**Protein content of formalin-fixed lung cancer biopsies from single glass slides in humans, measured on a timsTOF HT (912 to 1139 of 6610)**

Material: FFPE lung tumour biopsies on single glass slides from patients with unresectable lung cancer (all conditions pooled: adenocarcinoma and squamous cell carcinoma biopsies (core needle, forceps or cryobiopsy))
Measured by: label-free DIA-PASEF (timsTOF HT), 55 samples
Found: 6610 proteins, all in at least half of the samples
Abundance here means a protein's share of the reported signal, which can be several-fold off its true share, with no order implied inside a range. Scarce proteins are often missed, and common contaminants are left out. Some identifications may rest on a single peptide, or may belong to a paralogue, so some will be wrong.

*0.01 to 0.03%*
Costars family protein ABRACL (ABRACL) [Q9P1F3]; 3-ketoacyl-CoA thiolase, mitochondrial (ACAA2) [P42765]; Golgi resident protein GCP60 (ACBD3) [Q9H3P7]; Apoptotic chromatin condensation inducer in the nucleus (ACIN1) [Q9UKV3]; ATP-citrate synthase (ACLY) [P53396]; Acyl-coenzyme A thioesterase 9, mitochondrial (ACOT9) [Q9Y305]; Activator of 90 kDa heat shock protein ATPase homolog 1 (AHSA1) [O95433]; GTP:AMP phosphotransferase AK3, mitochondrial (AK3) [Q9UIJ7]; Aldehyde dehydrogenase X, mitochondrial (ALDH1B1) [P30837]; Delta-1-pyrroline-5-carboxylate dehydrogenase, mitochondrial (ALDH4A1) [P30038]; Methylmalonate-semialdehyde/malonate-semialdehyde dehydrogenase [acylating], mitochondrial (ALDH6A1) [Q02252]; Amine oxidase [copper-containing] 3 (AOC3) [Q16853].
Apolipoprotein A-II (APOA2) [P02652]; Apolipoprotein A-IV (APOA4) [P06727]; Apolipoprotein C-I (APOC1) [P02654]; Arginase-1 (ARG1) [P05089]; ADP-ribosylation factor-like protein 8B (ARL8B) [Q9NVJ2]; Argininosuccinate synthase (ASS1) [P00966]; Sodium/potassium-transporting ATPase subunit beta-3 (ATP1B3) [P54709]; Plasma membrane calcium-transporting ATPase 4 (ATP2B4) [P23634]; ATP synthase F(1) complex subunit gamma, mitochondrial (ATP5F1C) [P36542]; V-type proton ATPase subunit d 1 (ATP6V0D1) [P61421]; V-type proton ATPase catalytic subunit A (ATP6V1A) [P38606]; B-cell receptor-associated protein 31 (BCAP31) [P51572].
Biogenesis of lysosome-related organelles complex 1 subunit 2 (BLOC1S2) [Q6QNY1]; BRO1 domain-containing protein BROX (BROX) [Q5VW32]; Basigin (BSG) [P35613]; Complement C1s subcomponent (C1S) [P09871]; Cysteine--tRNA ligase, cytoplasmic (CARS1) [P49589]; CD63 antigen (CD63) [P08962]; Cadherin-1 (CDH1) [P12830]; Cell adhesion molecule CEACAM1 (CEACAM1) [P13688]; Liver carboxylesterase 1 (CES1) [P23141]; Coiled-coil-helix-coiled-coil-helix domain-containing protein 2 (CHCHD2) [Q9Y6H1]; Calcineurin B homologous protein 1 (CHP1) [Q99653]; UMP-CMP kinase (CMPK1) [P30085].
Coatomer subunit zeta-1 (COPZ1) [P61923]; Cytochrome c oxidase subunit 6C (COX6C) [P09669]; Copine-8 (CPNE8) [Q86YQ8]; Carnitine O-palmitoyltransferase 1, liver isoform (CPT1A) [P50416]; Cystatin-C (CST3) [P01034]; NADH-cytochrome b5 reductase 1 (CYB5R1) [Q9UHQ9]; Cytochrome c1, heme protein, mitochondrial (CYC1) [P08574]; Desmin (DES) [P17661]; ATP-dependent RNA helicase DHX15 (DHX15) [O43143]; Dihydrolipoyl dehydrogenase, mitochondrial (DLD) [P09622]; Scavenger receptor cysteine-rich domain-containing protein DMBT1 (DMBT1) [Q9UGM3]; Aspartyl aminopeptidase (DNPEP) [Q9ULA0].
Dolichol-phosphate mannosyltransferase subunit 3 (DPM3) [Q9P2X0]; Dermatopontin (DPT) [Q07507]; Thymidylate kinase (DTYMK) [P23919]; Deoxyuridine 5'-triphosphate nucleotidohydrolase, mitochondrial (DUT) [P33316]; Dynein light chain 1, cytoplasmic (DYNLL1) [P63167]; Enoyl-CoA delta isomerase 1, mitochondrial (ECI1) [P42126]; Elongation factor 1-alpha 2 (EEF1A2) [Q05639]; 116 kDa U5 small nuclear ribonucleoprotein component (EFTUD2) [Q15029]; Eukaryotic translation initiation factor 2A (EIF2A) [Q9BY44]; Eukaryotic translation initiation factor 3 subunit F (EIF3F) [O00303]; Eukaryotic translation initiation factor 3 subunit M (EIF3M) [Q7L2H7]; Engulfment and cell motility protein 1 (ELMO1) [Q92556].
Echinoderm microtubule-associated protein-like 2 (EML2) [O95834]; Bis(5'-adenosyl)-triphosphatase ENPP4 (ENPP4) [Q9Y6X5]; Ectonucleoside triphosphate diphosphohydrolase 1 (ENTPD1) [P49961]; Protein 4.2 (EPB42) [P16452]; Epiplakin (EPPK1) [P58107]; Phenylalanine--tRNA ligase beta subunit (FARSB) [Q9NSD9]; Fibulin-2 (FBLN2) [P98095]; Four and a half LIM domains protein 1 (FHL1) [Q13642]; Mitochondrial fission 1 protein (FIS1) [Q9Y3D6]; Peptidyl-prolyl cis-trans isomerase FKBP9 (FKBP9) [O95302]; Flotillin-1 (FLOT1) [O75955]; Lysosomal alpha-glucosidase (GAA) [P10253].
Galactokinase (GALK1) [P51570]; Guanylate-binding protein 1 (GBP1) [P32455]; ATPase GET3 (GET3) [O43681]; Lactoylglutathione lyase (GLO1) [Q04760]; Glyoxalase domain-containing protein 4 (GLOD4) [Q9HC38]; Guanine nucleotide-binding protein subunit alpha-11 (GNA11) [P29992]; Guanine nucleotide-binding protein G(i) subunit alpha-3 (GNAI3) [P08754]; Guanine nucleotide-binding protein G(q) subunit alpha (GNAQ) [P50148]; Glutathione peroxidase 3 (GPX3) [P22352]; Growth factor receptor-bound protein 2 (GRB2) [P62993]; General transcription factor II-I (GTF2I) [P78347]; Histone H2A type 2-B (H2AC21) [Q8IUE6].
Histidine--tRNA ligase, cytoplasmic (HARS1) [P12081]; Heme-binding protein 1 (HEBP1) [Q9NRV9]; Heterogeneous nuclear ribonucleoprotein U-like protein 1 (HNRNPUL1) [Q9BUJ2]; Histidine-rich glycoprotein (HRG) [P04196]; Intercellular adhesion molecule 1 (ICAM1) [P05362]; Immunoglobulin heavy constant gamma 3 (IGHG3) [P01860]; Immunoglobulin kappa variable 1-33 (IGKV1-33) [P01594]; Immunoglobulin lambda variable 1-47 (IGLV1-47) [P01700]; Scaffold protein ILK (ILK) [Q13418]; Importin-5 (IPO5) [O00410]; Integrin alpha-5 (ITGA5) [P08648]; Integrin beta-4 (ITGB4) [P16144].
Jupiter microtubule associated homolog 2 (JPT2) [Q9H910]; Keratin, type I cytoskeletal 20 (KRT20) [P35900]; Kinectin (KTN1) [Q86UP2]; Laminin subunit alpha-4 (LAMA4) [Q16363]; Laminin subunit beta-2 (LAMB2) [P55268]; Laminin subunit beta-3 (LAMB3) [Q13751]; Laminin subunit gamma-2 (LAMC2) [Q13753]; Lysosome-associated membrane glycoprotein 1 (LAMP1) [P11279]; Glutathione S-transferase LANCL1 (LANCL1) [O43813]; Neutrophil gelatinase-associated lipocalin (LCN2) [P80188]; Mitochondrial proton/calcium exchanger protein (LETM1) [O95202]; Protein lin-7 homolog C (LIN7C) [Q9NUP9].
LIM and cysteine-rich domains protein 1 (LMCD1) [Q9NZU5]; Prolow-density lipoprotein receptor-related protein 1 (LRP1) [Q07954]; Latent-transforming growth factor beta-binding protein 2 (LTBP2) [Q14767]; Amine oxidase [flavin-containing] B (MAOB) [P27338]; Methionine adenosyltransferase 2 subunit beta (MAT2B) [Q9NZL9]; NADP-dependent malic enzyme (ME1) [P48163]; Matrix metalloproteinase-14 (MMP14) [P50281]; Mortality factor 4-like protein 2 (MORF4L2) [Q15014]; Small ribosomal subunit protein mS22 (MRPS22) [P82650]; Metastasis-associated protein MTA2 (MTA2) [O94776]; Myotrophin (MTPN) [P58546]; Myosin light chain 4 (MYL4) [P12829].
N-acetylneuraminate-9-phosphate synthase (NANS) [Q9NR45]; Nucleosome assembly protein 1-like 4 (NAP1L4) [Q99733]; NADH dehydrogenase [ubiquinone] 1 alpha subcomplex subunit 10, mitochondrial (NDUFA10) [O95299]; NADH dehydrogenase [ubiquinone] flavoprotein 1, mitochondrial (NDUFV1) [P49821]; Protein NipSnap homolog 1 (NIPSNAP1) [Q9BPW8]; Nuclear protein localization protein 4 homolog (NPLOC4) [Q8TAT6]; Serine/threonine-protein kinase PAK 2 (PAK2) [Q13177]; Alpha-parvin (PARVA) [Q9NVD7]; Phosphoenolpyruvate carboxykinase [GTP], mitochondrial (PCK2) [Q16822]; Procollagen C-endopeptidase enhancer 1 (PCOLCE) [Q15113]; Choline-phosphate cytidylyltransferase A (PCYT1A) [P49585]; Programmed cell death protein 4 (PDCD4) [Q53EL6].
Pyruvate dehydrogenase E1 component subunit beta, mitochondrial (PDHB) [P11177]; PDZ and LIM domain protein 7 (PDLIM7) [Q9NR12]; ATP-dependent 6-phosphofructokinase, liver type (PFKL) [P17858]; Profilin-2 (PFN2) [P35080]; Serine/threonine-protein phosphatase PGAM5, mitochondrial (PGAM5) [Q96HS1]; Phosphoglycerate kinase 2 (PGK2) [P07205]; 6-phosphogluconolactonase (PGLS) [O95336]; Phosphoglucomutase-1 (PGM1) [P36871]; 14 kDa phosphohistidine phosphatase (PHPT1) [Q9NRX4]; Pleckstrin homology domain-containing family O member 2 (PLEKHO2) [Q8TD55]; Phosphomannomutase 2 (PMM2) [O15305]; Polymerase delta-interacting protein 3 (POLDIP3) [Q9BY77].
Serum paraoxonase/arylesterase 2 (PON2) [Q15165]; Inorganic pyrophosphatase (PPA1) [Q15181]; Inorganic pyrophosphatase 2, mitochondrial (PPA2) [Q9H2U2]; Protein phosphatase 1G (PPM1G) [O15355]; Protein phosphatase 1 regulatory subunit 12A (PPP1R12A) [O14974]; Protein phosphatase 3 catalytic subunit alpha (PPP3CA) [Q08209]; PRA1 family protein 2 (PRAF2) [O60831]; 5'-AMP-activated protein kinase catalytic subunit alpha-1 (PRKAA1) [Q13131]; Pre-mRNA-processing-splicing factor 8 (PRPF8) [Q6P2Q9]; 26S proteasome non-ATPase regulatory subunit 12 (PSMD12) [O00232]; 26S proteasome non-ATPase regulatory subunit 6 (PSMD6) [Q15008]; Proteasome activator complex subunit 3 (PSME3) [P61289].
Paraspeckle component 1 (PSPC1) [Q8WXF1]; Prostaglandin E synthase 3 (PTGES3) [Q15185]; Parathymosin (PTMS) [P20962]; Glycogen phosphorylase, liver form (PYGL) [P06737]; Partner of Y14 and mago (PYM1) [Q9BRP8]; Glutamine--tRNA ligase (QARS1) [P47897]; Ras-related protein Rab-21 (RAB21) [Q9UL25]; Ras-related protein Rap-2b (RAP2B) [P61225]; RNA-binding protein 25 (RBM25) [P49756]; RNA-binding protein 8A (RBM8A) [Q9Y5S9]; Regulator of chromosome condensation (RCC1) [P18754]; Reticulocalbin-3 (RCN3) [Q96D15].
Receptor expression-enhancing protein 5 (REEP5) [Q00765]; Rho-related GTP-binding protein RhoG (RHOG) [P84095]; Aminopeptidase B (RNPEP) [Q9H4A4]; Replication protein A 70 kDa DNA-binding subunit (RPA1) [P27694]; Large ribosomal subunit protein uL14 (RPL23) [P62829]; Large ribosomal subunit protein eL32 (RPL32) [P62910]; Protein S100-A13 (S100A13) [Q99584]; Scaffold attachment factor B1 (SAFB) [Q15424]; Ribosome maturation protein SBDS (SBDS) [Q9Y3A5]; Secretory carrier-associated membrane protein 3 (SCAMP3) [O14828]; Signal peptidase complex catalytic subunit SEC11A (SEC11A) [P67812]; Protein transport protein Sec23A (SEC23A) [Q15436].
Septin-11 (SEPTIN11) [Q9NVA2]; Neuronal-specific septin-3 (SEPTIN3) [Q9UH03]; Serpin B6 (SERPINB6) [P35237]; Plasma protease C1 inhibitor (SERPING1) [P05155]; Splicing factor 3B subunit 2 (SF3B2) [Q13435]; Splicing factor 3B subunit 6 (SF3B6) [Q9Y3B4]; 14-3-3 protein sigma (SFN) [P31947]; Sideroflexin-3 (SFXN3) [Q9BWM7]; Endophilin-A2 (SH3GL1) [Q99961]; Electrogenic aspartate/glutamate antiporter SLC25A13, mitochondrial (SLC25A13) [Q9UJS0]; Small nuclear ribonucleoprotein Sm D2 (SNRPD2) [P62316]; Sorting nexin-5 (SNX5) [Q9Y5X3].
Protein SON (SON) [P18583]; Spectrin beta chain, erythrocytic (SPTB) [P11277]; Spermidine synthase (SRM) [P19623]; Signal recognition particle 9 kDa protein (SRP9) [P49458]; Serine/arginine repetitive matrix protein 2 (SRRM2) [Q9UQ35]; Spermatid perinuclear RNA-binding protein (STRBP) [Q96SI9]; Inactive C-alpha-formylglycine-generating enzyme 2 (SUMF2) [Q8NBJ7]; TATA-binding protein-associated factor 2N (TAF15) [Q92804]; Transgelin-3 (TAGLN3) [Q9UI15]; TAR DNA-binding protein 43 (TARDBP) [Q13148]; Threonine--tRNA ligase 1, cytoplasmic (TARS1) [P26639]; Protein THEM6 (THEM6) [Q8WUY1].
Mitochondrial import inner membrane translocase subunit TIM50 (TIMM50) [Q3ZCQ8]; Tubulointerstitial nephritis antigen-like (TINAGL1) [Q9GZM7]; Tropomodulin-3 (TMOD3) [Q9NYL9]; Tensin-1 (TNS1) [Q9HBL0]; Mitochondrial import receptor subunit TOM40 homolog (TOMM40) [O96008]; Nucleoprotein TPR (TPR) [P12270]; Translationally-controlled tumor protein (TPT1) [P13693]; Transformer-2 protein homolog beta (TRA2B) [P62995]; Translin (TSN) [Q15631]; Thiosulfate:glutathione sulfurtransferase (TSTD1) [Q8NFU3]; Tubulin beta-2A chain (TUBB2A) [Q13885]; Tubulin gamma-1 chain (TUBG1) [P23258].
Thioredoxin-like protein 1 (TXNL1) [O43396]; SUMO-activating enzyme subunit 2 (UBA2) [Q9UBT2]; Ubiquitin-like modifier-activating enzyme 6 (UBA6) [A0AVT1]; Nucleolar transcription factor 1 (UBTF) [P17480]; Ubiquitin carboxyl-terminal hydrolase 14 (USP14) [P54578]; Vesicle-associated membrane protein 3 (VAMP3) [Q15836]; Vesicle-associated membrane protein-associated protein B/C (VAPB) [O95292]; Exportin-1 (XPO1) [O14980]; Tyrosine--tRNA ligase, cytoplasmic (YARS1) [P54577]; Y-box-binding protein 3 (YBX3) [P16989]; Zinc finger CCCH-type antiviral protein 1 (ZC3HAV1) [Q7Z2W4]; BUB3-interacting and GLEBS motif-containing protein ZNF207 (ZNF207) [O43670].